**Pyroglutamine**

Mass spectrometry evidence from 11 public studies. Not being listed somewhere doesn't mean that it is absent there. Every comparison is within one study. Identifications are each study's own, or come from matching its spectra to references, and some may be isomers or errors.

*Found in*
blood serum (Homo sapiens) | 3 studies
blood plasma (Mus musculus) | 2 studies
feces (Mus musculus) | 2 studies
blood plasma (Homo sapiens) | 1 study
blood serum (Homo sapiens with Plasmodium falciparum) | 1 study
HT-1080 cells (Homo sapiens) | 1 study
red blood cells (Homo sapiens) | 1 study
red blood cells (Homo sapiens with Babesia divergens) | 1 study
IMR-90 cells (Homo sapiens) | 1 study
cecal contents (Mus musculus) | 1 study
cecal contents (Mus musculus with Clostridioides difficile) | 1 study
blood serum (Mus musculus) | 1 study
hippocampus (Rattus norvegicus) | 1 study

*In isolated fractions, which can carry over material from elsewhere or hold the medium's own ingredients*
erythrocyte culture medium, culture medium (Homo sapiens) | 1 study
erythrocyte culture medium, culture medium (Homo sapiens with Babesia divergens) | 1 study

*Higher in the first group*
serum of adult humans with gallstone disease vs serum of adult humans; gallstone disease with Liver-Gallbladder Damp-Heat syndrome vs healthy: 2.1-fold (n=28)
cecal content of cefoperazone-treated adult C57BL/6 mice; 30 h after C. difficile challenge vs before challenge: 1.7-fold (n=7)
feces of female C57BL/6J mice bearing subcutaneous tumors; high-cellulose purified diet vs low-fiber purified diet, both with anti-PD-1: 2.6-fold (n=6)

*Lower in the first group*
serum of female C57BL/6J mice bearing subcutaneous tumors; low-fiber purified diet vs chow, both with anti-PD-1: 2.6-fold (n=8)